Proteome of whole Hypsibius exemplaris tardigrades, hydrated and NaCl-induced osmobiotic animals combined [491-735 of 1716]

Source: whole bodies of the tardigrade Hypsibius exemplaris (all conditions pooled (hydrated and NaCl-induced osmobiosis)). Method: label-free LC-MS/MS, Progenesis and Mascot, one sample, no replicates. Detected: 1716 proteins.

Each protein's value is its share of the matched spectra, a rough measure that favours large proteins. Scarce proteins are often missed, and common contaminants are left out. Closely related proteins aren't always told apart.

| Rank | Gene name | Accession | Description | Amount (ppm) |
| --- | --- | --- | --- | --- |
| 491 | BV898_12667 | A0A1W0WD88 | Chitinase-3-like protein 1 | 550 |
| 492 | BV898_00963 | A0A1W0XCS3 | Serine/threonine-protein phosphatase | 550 |
| 493 | BV898_04312 | A0A1W0X308 | AP complex subunit beta | 540 |
| 494 | BV898_04073 | A0A1W0X305 | Macrophage migration inhibitory factor | 540 |
| 495 | BV898_06426 | A0A1W0WWS5 | Putative Very-long-chain 3-oxoacyl-CoA reductase-A | 540 |
| 496 | BV898_07478 | A0A1W0WTD2 | Histone H3 | 540 |
| 497 | BV898_06233 | A0A1W0WWZ2 | Putative Calexcitin-1 | 540 |
| 498 | BV898_04773 | A0A1W0X1B9 | Putative Co-chaperone protein daf-41 | 540 |
| 499 | BV898_00397 | A0A1W0XD91 | Annexin A4 | 540 |
| 500 | BV898_03826 | A0A1W0X4G1 | Putative 60S ribosomal protein L23a | 530 |
| 501 | BV898_13993 | A0A1W0W966 | Sodium/nucleoside cotransporter 1 | 530 |
| 502 | BV898_08338 | A0A1W0WQY5 | Histone H2A | 530 |
| 503 | BV898_02712 | A0A1W0X6V7 | Superoxide dismutase | 530 |
| 504 | BV898_09263 | A0A1W0WN96 | Putative Na(+)/H(+) exchange regulatory cofactor NHE-RF2 | 530 |
| 505 | BV898_06963 | A0A1W0WUM3 | DUF1963 domain-containing protein | 530 |
| 506 | BV898_13265 | A0A1W0WB68 | 60S ribosomal protein L27a | 530 |
| 507 | BV898_03216 | A0A1W0X5I1 | Putative Transmembrane protease serine 6 | 530 |
| 508 | BV898_12066 | A0A1W0WEN4 | Putative Chymotrypsinogen 2 | 530 |
| 509 | BV898_06579 | A0A1W0WVW6 | Obg-like ATPase 1 | 530 |
| 510 | BV898_00110 | A0A1W0XES6 | Putative Zinc finger protein 681 | 520 |
| 511 | BV898_05677 | A0A1W0WYV8 | Aminopeptidase N | 520 |
| 512 | BV898_13086 | A0A1W0WBX6 | Peroxiredoxin-5 | 520 |
| 513 | BV898_08668 | A0A1W0WPY3 | Peroxiredoxin-2 | 520 |
| 514 | BV898_03184 | A0A1W0X5H2 | 26S proteasome non-ATPase regulatory subunit 11A | 520 |
| 515 | BV898_04855 | A0A1W0X0X2 | Profilin | 510 |
| 516 | BV898_04755 | A0A1W0X1A7 | C2 domain-containing protein | 510 |
| 517 | BV898_04831 | A0A1W0X0P5 | Omega-amidase NIT2 | 510 |
| 518 | BV898_04400 | A0A1W0X334 | Proteasome subunit alpha type | 510 |
| 519 | BV898_00972 | A0A1W0XCT3 | Pre-mRNA-processing factor 19 | 510 |
| 520 | BV898_07836 | A0A1W0WS91 | Dihydropyrimidine dehydrogenase | 510 |
| 521 | BV898_06527 | A0A1W0WWG2 | Nesprin-1 | 510 |
| 522 | BV898_00565 | A0A1W0XDU0 | Thioredoxin-like protein 1 | 510 |
| 523 | BV898_00951 | A0A1W0XCQ9 | Coronin | 500 |
| 524 | BV898_02863 | A0A1W0X6J1 | Cathepsin X | 500 |
| 525 | BV898_13901 | A0A1W0W9G3 | Apolipoprotein D | 500 |
| 526 | BV898_13127 | A0A1W0WBT4 | AP-2 complex subunit alpha | 500 |
| 527 | BV898_01170 | A0A1W0XBZ8 | Putative Testis-expressed sequence 2 protein | 500 |
| 528 | BV898_06597 | A0A1W0WVX9 | Malic enzyme | 490 |
| 529 | BV898_02214 | A0A1W0X8J8 | Eukaryotic translation initiation factor 3 subunit L | 490 |
| 530 | BV898_00801 | A0A1W0XC79 | Aldehyde dehydrogenase family 8 member A1 | 490 |
| 531 | BV898_06213 | A0A1W0WWU0 | Eukaryotic translation initiation factor 2 subunit 2 | 490 |
| 532 | BV898_07953 | A0A1W0WS33 | Nucleolar protein 56 | 490 |
| 533 | BV898_10140 | A0A1W0WKL4 | Alanine--glyoxylate aminotransferase 2, mitochondrial | 490 |
| 534 | BV898_00723 | A0A1W0XEH1 | Hydroxysteroid dehydrogenase-like protein 2 | 490 |
| 535 | BV898_00828 | A0A1W0XCK0 | Putative S-crystallin 3 | 490 |
| 536 | BV898_09369 | A0A1W0WMT5 | Alpha-mannosidase | 490 |
| 537 | BV898_10651 | A0A1W0WIU2 | Cystathionine gamma-lyase | 490 |
| 538 | BV898_08726 | A0A1W0WPL3 | 60S ribosomal protein L31 | 490 |
| 539 | BV898_04426 | A0A1W0X264 | Sushi domain-containing protein | 480 |
| 540 | BV898_12727 | A0A1W0WD10 | ATP synthase subunit d, mitochondrial | 480 |
| 541 | BV898_01188 | A0A1W0XBU9 | Angiotensin-converting enzyme | 480 |
| 542 | BV898_11611 | A0A1W0WG09 | Carboxypeptidase E | 480 |
| 543 | BV898_00635 | A0A1W0XE07 | 60S ribosomal protein L35 | 480 |
| 544 | BV898_05484 | A0A1W0WZ05 | Epimerase domain-containing protein | 480 |
| 545 | BV898_00059 | A0A1W0XEM3 | Cytosolic purine 5'-nucleotidase | 480 |
| 546 | BV898_11261 | A0A1W0WH62 | Putative Neuroligin-4, X-linked | 480 |
| 547 | BV898_11543 | A0A1W0WGI2 | 26S protease regulatory subunit 10B | 480 |
| 548 | BV898_08586 | A0A1W0WQB6 | PQQ-binding-like beta-propeller repeat protein | 480 |
| 549 | BV898_08708 | A0A1W0WPQ7 | Ras-related protein Rab-1A | 480 |
| 550 | BV898_01843 | A0A1W0XA81 | Ras-related protein Rab-7a | 480 |
| 551 | BV898_05801 | A0A1W0WYG8 | Fumarylacetoacetase | 480 |
| 552 | BV898_00267 | A0A1W0XFF2 | Inosine-5'-monophosphate dehydrogenase | 470 |
| 553 | BV898_03091 | A0A1W0X6C5 | Late embryogenesis abundant protein | 470 |
| 554 | BV898_05065 | A0A1W0X0J0 | Putative Small glutamine-rich tetratricopeptide repeat-containing protein alpha | 470 |
| 555 | BV898_08327 | A0A1W0WQS1 | Putative Insulin-like growth factor-binding protein complex acid labile subunit | 470 |
| 556 | BV898_07381 | A0A1W0WTN5 | ZP domain-containing protein | 470 |
| 557 | BV898_08183 | A0A1W0WR93 | Chitin-binding type-2 domain-containing protein | 470 |
| 558 | BV898_01527 | A0A1W0XAD7 | Nudix hydrolase domain-containing protein | 470 |
| 559 | BV898_06541 | A0A1W0WW84 | Chitin-binding type-2 domain-containing protein | 470 |
| 560 | BV898_04512 | A0A1W0X2R7 | SHSP domain-containing protein | 470 |
| 561 | BV898_08727 | A0A1W0WPS7 | Proteasome subunit alpha type | 470 |
| 562 | BV898_09569 | A0A1W0WM14 | Ig-like domain-containing protein | 460 |
| 563 | BV898_00546 | A0A1W0XDS2 | Methylcrotonoyl-CoA carboxylase | 460 |
| 564 | BV898_02679 | A0A1W0X856 | Aromatic-L-amino-acid decarboxylase | 460 |
| 565 | BV898_10677 | A0A1W0WJ56 | Arginase | 460 |
| 566 | BV898_00433 | A0A1W0XDQ9 | Quinone oxidoreductase | 460 |
| 567 | BV898_11952 | A0A1W0WFE6 | Protein-synthesizing GTPase | 460 |
| 568 | BV898_11108 | A0A1W0WHR7 | Phospholipase A2 | 460 |
| 569 | BV898_14184 | A0A1W0W8N8 | Glutamine synthetase | 460 |
| 570 | BV898_00087 | A0A1W0XET6 | Protein hu-li tai shao | 460 |
| 571 | BV898_07407 | A0A1W0WTQ7 | Aminomethyltransferase | 460 |
| 572 | BV898_09429 | A0A1W0WML2 | Thyroglobulin type-1 domain-containing protein | 460 |
| 573 | BV898_05340 | A0A1W0WZX4 | Nucleolar protein 58 | 450 |
| 574 | BV898_00805 | A0A1W0XC81 | Calcium-binding mitochondrial carrier protein Aralar1 | 450 |
| 575 | BV898_10502 | A0A1W0WJC1 | Protein phosphatase 1 regulatory subunit 7 | 450 |
| 576 | BV898_13155 | A0A1W0WBN9 | RNA helicase | 450 |
| 577 | BV898_04333 | A0A1W0X2N7 | Eukaryotic translation initiation factor 3 subunit G | 450 |
| 578 | BV898_03218 | A0A1W0X634 | Putative Transmembrane protease serine 6 | 450 |
| 579 | BV898_11253 | A0A1W0WH76 | Putative family 31 glucosidase KIAA1161 | 450 |
| 580 | BV898_02532 | A0A1W0X7Q5 | Suppressor of lurcher protein 1 | 440 |
| 581 | BV898_10881 | A0A1W0WID8 | Collagen alpha-2(IV) chain | 440 |
| 582 | BV898_09547 | A0A1W0WM46 | ATP-binding cassette sub-family E member 1 | 440 |
| 583 | BV898_11146 | A0A1W0WHF8 | Acyl-CoA synthetase family member 2, mitochondrial | 440 |
| 584 | BV898_07598 | A0A1W0WT86 | Putative Testicular acid phosphatase-like protein | 440 |
| 585 | BV898_04399 | A0A1W0X2Y1 | Tumor protein D54 | 440 |
| 586 | BV898_07055 | A0A1W0WUB5 | Putative Dehydrogenase/reductase SDR family member 11 | 440 |
| 587 | BV898_08969 | A0A1W0WP26 | Uncharacterized protein | 440 |
| 588 | BV898_06306 | A0A1W0WX46 | Putative maltose O-acetyltransferase | 440 |
| 589 | BV898_09024 | A0A1W0WNV9 | Secreted protein | 440 |
| 590 | BV898_09382 | A0A1W0WMV5 | Cathepsin L1 | 440 |
| 591 | BV898_07720 | A0A1W0WSF9 | 26S proteasome non-ATPase regulatory subunit 6 | 440 |
| 592 | BV898_03318 | A0A1W0X5L9 | Vacuolar protein sorting-associated protein 13A | 440 |
| 593 | BV898_09901 | A0A1W0WL88 | Methionine--tRNA ligase, cytoplasmic | 440 |
| 594 | BV898_01040 | A0A1W0XDF7 | NYN domain-containing protein | 440 |
| 595 | BV898_07332 | A0A1W0WU27 | Putative Epididymal secretory protein E1 | 440 |
| 596 | BV898_03793 | A0A1W0X487 | Tubulin alpha chain | 440 |
| 597 | BV898_05714 | A0A1W0WYZ5 | Putative aminopeptidase NPEPL1 | 440 |
| 598 | BV898_02771 | A0A1W0X7D6 | Aspartate--tRNA ligase, cytoplasmic | 440 |
| 599 | BV898_08595 | A0A1W0WQ65 | Alpha-L-fucosidase | 440 |
| 600 | BV898_04251 | A0A1W0X2G6 | Fibroin heavy chain-like | 430 |
| 601 | BV898_00067 | A0A1W0XER6 | Ornithine aminotransferase | 430 |
| 602 | BV898_09879 | A0A1W0WL71 | Clathrin light chain | 430 |
| 603 | BV898_10157 | A0A1W0WKD5 | CUGBP Elav-like family member 1 | 430 |
| 604 | BV898_03371 | A0A1W0X4W3 | Peroxiredoxin-5 | 430 |
| 605 | BV898_00833 | A0A1W0XCB2 | Cullin-associated NEDD8-dissociated protein 1 | 430 |
| 606 | BV898_09572 | A0A1W0WM34 | NADH dehydrogenase [ubiquinone] 1 alpha subcomplex subunit 9, mitochondrial | 430 |
| 607 | BV898_02538 | A0A1W0X779 | Eukaryotic translation initiation factor 3 subunit M | 430 |
| 608 | BV898_09307 | A0A1W0WN73 | Ras-related protein Rab-2A | 430 |
| 609 | BV898_12292 | A0A1W0WE22 | Glutathione synthetase | 430 |
| 610 | BV898_10073 | A0A1W0WKS9 | Transgelin | 430 |
| 611 | BV898_07766 | A0A1W0WSK2 | Putative Ovochymase-2 | 420 |
| 612 | BV898_12606 | A0A1W0WDD3 | Ras-related protein Rab-11A | 420 |
| 613 | BV898_13924 | A0A1W0W9B2 | Protein NDRG3 | 420 |
| 614 | BV898_01090 | A0A1W0XD55 | Secreted protein | 420 |
| 615 | BV898_06285 | A0A1W0WX51 | Thyroglobulin type-1 domain-containing protein | 420 |
| 616 | BV898_09476 | A0A1W0WMA7 | EH domain-containing protein 1 | 410 |
| 617 | BV898_13545 | A0A1W0WAM4 | Late embryogenesis abundant protein | 410 |
| 618 | BV898_01322 | A0A1W0XB47 | PepSY_like domain-containing protein | 410 |
| 619 | BV898_09013 | A0A1W0WNP9 | Leukotriene A-4 hydrolase | 410 |
| 620 | BV898_07274 | A0A1W0WTX5 | Glycogenin-1 | 410 |
| 621 | BV898_08800 | A0A1W0WPF6 | 60S ribosomal protein L32 | 410 |
| 622 | BV898_01249 | A0A1W0XCH5 | TOM1-like protein 2 | 410 |
| 623 | BV898_00909 | A0A1W0XD36 | Cytosol aminopeptidase | 400 |
| 624 | BV898_02537 | A0A1W0X7B2 | Aldehyde dehydrogenase | 400 |
| 625 | BV898_08160 | A0A1W0WRC2 | Aminoacyl tRNA synthase complex-interacting multifunctional protein 1 | 400 |
| 626 | BV898_06106 | A0A1W0WXB0 | Secreted protein | 400 |
| 627 | BV898_09346 | A0A1W0WMT6 | 26S proteasome non-ATPase regulatory subunit 1 | 400 |
| 628 | BV898_10585 | A0A1W0WJ01 | N-acetylneuraminate lyase | 400 |
| 629 | BV898_04131 | A0A1W0X3B5 | Dehydrogenase/reductase SDR family member 1 | 400 |
| 630 | BV898_03125 | A0A1W0X6C6 | Carboxypeptidase | 400 |
| 631 | BV898_06087 | A0A1W0WXC6 | Putative Glutathione S-transferase Mu 1 | 400 |
| 632 | BV898_01874 | A0A1W0X9X3 | NADH dehydrogenase [ubiquinone] 1 beta subcomplex subunit 10 | 400 |
| 633 | BV898_00528 | A0A1W0XE02 | Glutathione S-transferase omega | 400 |
| 634 | BV898_13598 | A0A1W0WA83 | Synaptotagmin | 400 |
| 635 | BV898_02874 | A0A1W0X6I1 | Putative ATP synthase subunit delta, mitochondrial | 400 |
| 636 | BV898_11126 | A0A1W0WHE0 | Putative Proteasome subunit beta type-2 | 400 |
| 637 | BV898_06169 | A0A1W0WXF6 | NADH dehydrogenase [ubiquinone] flavoprotein 1, mitochondrial | 400 |
| 638 | BV898_03960 | A0A1W0X3M5 | Reticulon-4-interacting protein 1, mitochondrial | 400 |
| 639 | BV898_12975 | A0A1W0WC05 | Flotillin-1 | 400 |
| 640 | BV898_03141 | A0A1W0X6A3 | Xanthine dehydrogenase | 400 |
| 641 | BV898_00710 | A0A1W0XEB5 | Putative Amphiphysin | 400 |
| 642 | BV898_05727 | A0A1W0WYA6 | Xaa-Pro aminopeptidase 1 | 400 |
| 643 | BV898_03100 | A0A1W0X6V9 | SHSP domain-containing protein | 390 |
| 644 | BV898_10655 | A0A1W0WJ03 | UDP-glucuronosyltransferase | 390 |
| 645 | BV898_02516 | A0A1W0X8T7 | Proliferation-associated protein 2G4 | 390 |
| 646 | BV898_06618 | A0A1W0WW23 | RNA helicase | 390 |
| 647 | BV898_05092 | A0A1W0X0K8 | Acylamino-acid-releasing enzyme | 390 |
| 648 | BV898_02519 | A0A1W0X8S8 | Putative Nuclear receptor 2C2-associated protein | 390 |
| 649 | BV898_11124 | A0A1W0WHF6 | Proteasome subunit beta | 390 |
| 650 | BV898_14038 | A0A1W0W912 | Putative nucleosome assembly protein C364.06 | 390 |
| 651 | BV898_08077 | A0A1W0WRG4 | Protein lingerer | 390 |
| 652 | BV898_08435 | A0A1W0WQN9 | Putative Conserved regulator of innate immunity protein 3 | 390 |
| 653 | BV898_09984 | A0A1W0WL00 | Eukaryotic translation initiation factor 3 subunit D | 390 |
| 654 | BV898_13712 | A0A1W0W9Z6 | U5 small nuclear ribonucleoprotein 200 kDa helicase | 390 |
| 655 | BV898_03871 | A0A1W0X3Y0 | Glutenin, low molecular weight subunit | 380 |
| 656 | BV898_14159 | A0A1W0W8G9 | Neuronal calcium sensor 2 | 380 |
| 657 | BV898_11869 | A0A1W0WFA1 | Prohibitin | 380 |
| 658 | BV898_11353 | A0A1W0WGW8 | Protein NipSnap | 380 |
| 659 | BV898_09384 | A0A1W0WMX5 | Cathepsin L1 | 380 |
| 660 | BV898_12405 | A0A1W0WDT4 | Carbonic anhydrase | 380 |
| 661 | BV898_03535 | A0A1W0X5A0 | L-gulonolactone oxidase | 380 |
| 662 | BV898_04264 | A0A1W0X2H6 | Cathepsin B | 380 |
| 663 | BV898_13417 | A0A1W0WAQ8 | S-methyl-5'-thioadenosine phosphorylase | 380 |
| 664 | BV898_09539 | A0A1W0WME9 | Histone H1 | 380 |
| 665 | BV898_13502 | A0A1W0WAP3 | Importin subunit alpha | 380 |
| 666 | BV898_10212 | A0A1W0WK89 | Histone H2A | 380 |
| 667 | BV898_09291 | A0A1W0WN21 | 26S proteasome regulatory subunit 7 | 380 |
| 668 | BV898_03309 | A0A1W0X5K9 | Thyroglobulin type-1 domain-containing protein | 380 |
| 669 | BV898_03576 | A0A1W0X4V9 | Fumarylacetoacetase | 380 |
| 670 | BV898_10401 | A0A1W0WJJ4 | Apoptosis-inducing factor 3 | 380 |
| 671 | BV898_12079 | A0A1W0WEP8 | Sorting nexin | 380 |
| 672 | SAHS 68234 | P0CU42 | Secretory-abundant heat soluble protein 68234 | 370 |
| 673 | BV898_11319 | A0A1W0WH14 | Cytochrome b-c1 complex subunit Rieske, mitochondrial | 370 |
| 674 | BV898_08168 | A0A1W0WR79 | Chitin-binding type-2 domain-containing protein | 370 |
| 675 | BV898_06828 | A0A1W0WVG0 | 10 kDa heat shock protein, mitochondrial | 370 |
| 676 | BV898_10022 | A0A1W0WKN3 | Chitin-binding type-1 domain-containing protein | 370 |
| 677 | BV898_05331 | A0A1W0WZY1 | Ig-like domain-containing protein | 370 |
| 678 | BV898_01860 | A0A1W0XAM2 | Putative 26S proteasome non-ATPase regulatory subunit 3 | 370 |
| 679 | BV898_09755 | A0A1W0WLN2 | Ribosomal protein L37 | 370 |
| 680 | BV898_06070 | A0A1W0WX73 | MARVEL domain-containing protein | 370 |
| 681 | BV898_01495 | A0A1W0XAX4 | Uncharacterized protein | 370 |
| 682 | BV898_11525 | A0A1W0WGG1 | Putative Serine/arginine-rich splicing factor 1A | 370 |
| 683 | BV898_09433 | A0A1W0WMN9 | Alpha-L-fucosidase | 370 |
| 684 | BV898_02741 | A0A1W0X7Q8 | Cystathionine beta-synthase | 370 |
| 685 | BV898_06411 | A0A1W0WWS1 | Solute carrier family 25 member 7 | 370 |
| 686 | BV898_14174 | A0A1W0W8M9 | Putative Sarcoplasmic calcium-binding protein 1 | 360 |
| 687 | BV898_08185 | A0A1W0WR92 | Chitin-binding type-2 domain-containing protein | 360 |
| 688 | BV898_09565 | A0A1W0WM13 | Dolichyl-diphosphooligosaccharide--protein glycosyltransferase subunit 2 | 360 |
| 689 | BV898_12390 | A0A1W0WDR1 | Histone H1 | 360 |
| 690 | BV898_10098 | A0A1W0WKM2 | Beta-galactosidase-1-like protein 2 | 360 |
| 691 | BV898_09627 | A0A1W0WM98 | Zinc-type alcohol dehydrogenase-like protein C1198.01 | 360 |
| 692 | BV898_03836 | A0A1W0X4H0 | PB1 domain-containing protein | 360 |
| 693 | BV898_01636 | A0A1W0XAL6 | Chitin-binding type-2 domain-containing protein | 360 |
| 694 | BV898_11946 | A0A1W0WF89 | Coatomer subunit beta' | 360 |
| 695 | BV898_00870 | A0A1W0XD01 | Phosphomannomutase | 360 |
| 696 | BV898_08206 | A0A1W0WRD1 | Putative histone-binding protein Caf1 | 360 |
| 697 | BV898_07567 | A0A1W0WT34 | Tripeptidyl-peptidase 2 | 360 |
| 698 | BV898_13795 | A0A1W0W9N6 | Ribose-5-phosphate isomerase | 360 |
| 699 | BV898_03950 | A0A1W0X3L5 | Mannose-6-phosphate isomerase | 360 |
| 700 | BV898_00037 | A0A1W0XEJ9 | Titin | 360 |
| 701 | BV898_07212 | A0A1W0WUA0 | Putative Eukaryotic translation initiation factor 4 gamma 3 | 360 |
| 702 | BV898_02231 | A0A1W0X993 | Alpha-soluble NSF attachment protein | 360 |
| 703 | BV898_04684 | A0A1W0X297 | Cytochrome c1, heme protein, mitochondrial | 360 |
| 704 | BV898_09258 | A0A1W0WN15 | Eukaryotic translation initiation factor 4C | 360 |
| 705 | BV898_03568 | A0A1W0X4R4 | GTP-binding protein SAR1 | 360 |
| 706 | BV898_03178 | A0A1W0X5D1 | UDP-glucuronosyltransferase | 360 |
| 707 | BV898_12256 | A0A1W0WE89 | Putative Cytochrome c oxidase subunit 6B | 360 |
| 708 | BV898_01518 | A0A1W0XAN0 | RuvB-like helicase | 360 |
| 709 | BV898_08153 | A0A1W0WR61 | Chitin-binding type-2 domain-containing protein | 350 |
| 710 | BV898_02420 | A0A1W0X8N2 | MAM domain-containing protein | 350 |
| 711 | BV898_13836 | A0A1W0W9M7 | Mucin-2-like | 350 |
| 712 | BV898_07819 | A0A1W0WS68 | Adenosine kinase | 350 |
| 713 | COX2 | E7BBA7 | Cytochrome c oxidase subunit 2 | 350 |
| 714 | BV898_06187 | A0A1W0WXI7 | Chitin-binding type-2 domain-containing protein | 350 |
| 715 | BV898_07847 | A0A1W0WS99 | Putative Chloride intracellular channel exc-4 | 350 |
| 716 | BV898_07154 | A0A1W0WU39 | Branched-chain-amino-acid transaminase | 350 |
| 717 | BV898_00468 | A0A1W0XDI0 | Aminopeptidase N | 350 |
| 718 | BV898_08013 | A0A1W0WRS1 | Putative Cathepsin B-like cysteine proteinase 4 | 350 |
| 719 | BV898_02705 | A0A1W0X857 | Aromatic-L-amino-acid decarboxylase | 350 |
| 720 | BV898_07371 | A0A1W0WTL8 | Peptidase S1 domain-containing protein | 350 |
| 721 | BV898_00659 | A0A1W0XE32 | Putative Monocarboxylate transporter 12 | 340 |
| 722 | BV898_09620 | A0A1W0WMA9 | High mobility group protein DSP1 | 340 |
| 723 | BV898_12190 | A0A1W0WEK0 | Putative glutathione S-transferase 6 | 340 |
| 724 | BV898_07563 | A0A1W0WT58 | C-terminal-binding protein | 340 |
| 725 | BV898_01786 | A0A1W0XA20 | Endoplasmic reticulum transmembrane protein | 340 |
| 726 | BV898_09351 | A0A1W0WN18 | 26S proteasome non-ATPase regulatory subunit 12 | 340 |
| 727 | BV898_07862 | A0A1W0WSB8 | Atlastin | 340 |
| 728 | BV898_07809 | A0A1W0WSQ7 | GMP reductase | 340 |
| 729 | BV898_06375 | A0A1W0WWN3 | Quinone oxidoreductase | 340 |
| 730 | BV898_00176 | A0A1W0XEY6 | Phosphoacetylglucosamine mutase | 340 |
| 731 | BV898_10688 | A0A1W0WJ66 | Formimidoyltransferase-cyclodeaminase | 340 |
| 732 | BV898_09287 | A0A1W0WN80 | Putative Cytochrome b-c1 complex subunit 2, mitochondrial | 340 |
| 733 | BV898_14026 | A0A1W0W954 | COX6C domain-containing protein | 340 |
| 734 | BV898_03278 | A0A1W0X5S3 | Maleylacetoacetate isomerase | 340 |
| 735 | BV898_00738 | A0A1W0XEC1 | Small ubiquitin-related modifier | 340 |